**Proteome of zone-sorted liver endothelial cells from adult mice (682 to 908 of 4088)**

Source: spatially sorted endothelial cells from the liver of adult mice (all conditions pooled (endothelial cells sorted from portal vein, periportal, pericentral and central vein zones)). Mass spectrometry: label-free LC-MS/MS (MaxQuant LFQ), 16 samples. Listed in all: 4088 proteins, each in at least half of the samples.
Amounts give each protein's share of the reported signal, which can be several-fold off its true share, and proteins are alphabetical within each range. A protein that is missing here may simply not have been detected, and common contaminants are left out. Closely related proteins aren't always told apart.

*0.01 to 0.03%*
Aars1 [Q8BGQ7]; Acaa1a [Q921H8]; Acad9 [Q8JZN5]; Acsl5 [Q8JZR0]; Adam10 [O35598]; Adpgk [Q8VDL4]; Adsl [P54822]; Agfg1 [Q8K2K6]; Agfg2 [Q80WC7]; Ahcy [P50247]; Aifm1 [Q9Z0X1]; Alad [P10518]; Ankrd44 [B2RXR6]; Anp32b [Q9EST5]; Anxa1 [P10107]; Anxa11 [P97384].
Ap1g1 [P22892]; Ap3b1 [Q9Z1T1]; Ap3d1 [O54774]; Apaf1 [O88879]; Apmap [Q9D7N9]; Appl1 [Q8K3H0]; Arhgap31 [A6X8Z5]; Arhgef12 [Q8R4H2]; Arl8b [Q9CQW2]; Arsb [P50429]; Asap1 [Q9QWY8]; Atp1b3 [P97370]; Atp5f1c [Q91VR2]; Atp5pb [Q9CQQ7]; Atp5po [Q9DB20]; Bag5 [Q8CI32].
Blvra [Q9CY64]; Bmp2k [Q91Z96]; Caskin2 [Q8VHK1]; Casp8 [O89110]; Cast [P51125]; Cavin1 [O54724]; Cbr1 [P48758]; Cdc37 [Q61081]; Ckap5 [A2AGT5]; Clint1 [Q99KN9]; Cnp [P16330]; Cops4 [O88544]; Cpne3 [Q8BT60]; Cpt1a [P97742]; Csrp1 [P97315]; Dazap1 [Q9JII5].
Dbnl [Q62418]; Ddah1 [Q9CWS0]; Ddx6 [P54823]; Dek [Q7TNV0]; Dnaja1 [P63037]; Dnajb11 [Q99KV1]; Dock1 [Q8BUR4]; Dock9 [Q8BIK4]; Dstn [Q9R0P5]; Eif3d [O70194]; Eif4a2 [P10630]; Eml4 [Q3UMY5]; Enpp4 [Q8BTJ4]; Erlin2 [Q8BFZ9]; Etfdh [Q921G7]; Exoc1 [Q8R3S6].
Exoc2 [Q9D4H1]; Exoc4 [O35382]; Exoc5 [Q3TPX4]; Exoc7 [O35250]; Fkbp1a [P26883]; Fn1 [P11276]; G3bp1 [P97855]; Gimap8 [Q75N62]; Git1 [Q68FF6]; Git2 [E9PVA6]; Gls [D3Z7P3]; Gmpr [Q9DCZ1]; Gmps [Q3THK7]; Gna13 [P27601]; Gnaq [P21279]; Gpr182 [P43142].
Hadh [Q61425]; Hdac1 [O09106]; Hdgf [P51859]; Hist1h2ap/Hist1h2ao/Hist1h2an/… [C0HKE9]; Hmox2 [O70252]; Hs1bp3 [Q3TC93]; Hsd17b11 [Q9EQ06]; Hsd17b4 [P51660]; Hspa1a/Hspa1b [Q61696]; Huwe1 [Q7TMY8]; Ifi47 [Q61635]; Inpp5b [Q8K337]; Itga5 [P11688]; Kank2 [Q8BX02]; Kars1 [Q99MN1]; Kctd12 [Q6WVG3].
Klc1 [O88447]; Kpna4 [O35343]; Lamp1 [P11438]; Letm1 [Q9Z2I0]; Lgals9 [O08573]; Lman2 [Q9DBH5]; Lmf2 [Q8C3X8]; Lmna [P48678]; Lrpprc [Q6PB66]; Lrrc8a [Q80WG5]; Lrrc8c [Q8R502]; Mapk12 [O08911]; Marcks [P26645]; Mogs [Q80UM7]; Mta2 [Q9R190]; Mtco2 [P00405].
Nap1l4 [Q78ZA7]; Ndufv1 [Q91YT0]; Nnt [Q61941]; Nomo1 [Q6GQT9]; Nova2 [A0A1W2P872]; Nsfl1c [Q9CZ44]; Nup155 [Q99P88]; Opa1 [P58281]; Osbp [Q3B7Z2]; Ostf1 [Q62422]; Pa2g4 [P50580]; Paics [Q9DCL9]; Park7 [Q99LX0]; Parvb [Q9ES46]; Pcyox1 [Q9CQF9]; Pepd [Q11136].
Pfas [Q5SUR0]; Plcg1 [Q62077]; Plekho2 [Q8K124]; Plod1 [Q9R0E2]; Ppp1r21 [Q3TDD9]; Ppp2r2a [Q6P1F6]; Ppt1 [O88531]; Prep [Q9QUR6]; Prkar2a [P12367]; Prkcsh [O08795]; Prkd2 [Q8BZ03]; Psma2 [P49722]; Psma4 [Q9R1P0]; Psmc3 [O88685]; Psmd4 [O35226]; Psmd5 [Q8BJY1].
Ptpn23 [Q6PB44]; Puf60 [Q3UEB3]; Purb [O35295]; Qars1 [Q8BML9]; Rab10 [P61027]; Rab1b [Q9D1G1]; Rab6a [P35279]; Ralgapb [Q8BQZ4]; Rasal2 [D3YUS5]; Rbm14 [Q8C2Q3]; Rbm39 [Q8VH51]; Rbmxl1 [Q91VM5]; Renbp [P82343]; Rhog [P84096]; Ripor1 [Q68FE6]; Rpl10/Rpl10l [Q6ZWV3].
Rpl10a [P53026]; Rpl12 [P35979]; Rpl15 [Q9CZM2]; Rpl7 [P14148]; Rpl8 [P62918]; Rpl9 [P51410]; Rplp1 [P47955]; Rps18 [P62270]; Rps6 [P62754]; Rras [P10833]; Rtcb [Q99LF4]; Rtn4 [Q99P72]; Ruvbl2 [Q9WTM5]; Sae1 [Q9R1T2]; Scfd1 [Q8BRF7]; Scly [Q9JLI6].
Septin10 [Q8C650]; Septin8 [Q8CHH9]; Serpinb9 [O08797]; Sf1 [Q64213]; Sf3b2 [Q3UJB0]; Sh3glb1 [Q9JK48]; Sh3tc1 [G3X9F6]; Slc25a4 [P48962]; Slc29a1 [Q9JIM1]; Sntb1 [Q99L88]; Snx18 [Q91ZR2]; Snx27 [Q3UHD6]; Sord [Q64442]; Sp100 [O35892]; Spr [Q91XH5]; Sptlc2 [P97363].
Sqor [Q9R112]; Sri [Q6P069]; Srsf1 [Q6PDM2]; Stat5b [P42232]; Strn [O55106]; Supt5h [O55201]; Swap70 [Q6A028]; Synj1 [Q8CHC4]; Tars1 [Q9D0R2]; Tbc1d9b [Q5SVR0]; Tjp2 [Q9Z0U1]; Tmcc2 [Q80W04]; Top1 [Q04750]; Tpt1 [P63028]; Trappc8 [A0A286YCX6]; Trip12 [G5E870].
Ttn [A2ASS6]; Tuba1a/Tuba3a [P68369]; Txndc5 [Q91W90]; Txnrd1 [Q9JMH6]; U2af2 [P26369]; Ubr4 [A2AN08]; Ugp2 [Q91ZJ5]; Upp1 [P52624]; Usp7 [Q6A4J8]; Usp9x [P70398]; Vps26a [P40336]; Wasf2 [Q8BH43]; Washc2 [Q6PGL7]; Washc5 [Q8C2E7]; Wasl [Q91YD9]; Ybx1 [P62960].
Yes1 [Q04736]; Ywhag [P61982]; Zyx [Q62523].